# Uncharacterized protein (PP_1120), Pseudomonas putida [Q88NT4]

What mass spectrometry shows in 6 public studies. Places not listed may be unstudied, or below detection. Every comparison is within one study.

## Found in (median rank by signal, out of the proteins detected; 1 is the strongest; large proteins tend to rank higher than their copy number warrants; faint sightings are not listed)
- cultured cells [rank 1300 of 2100 (6 studies, 1100 to 2300)]

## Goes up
- Pseudomonas putida KT2440 engineered strain 2595; 48 h vs 8 h in deepwell plates: 1.6-fold (n=3)
- Pseudomonas putida KT2440 cells; 50 uM PQQ vs DMSO, start-phase culture: 1.5-fold (n=4)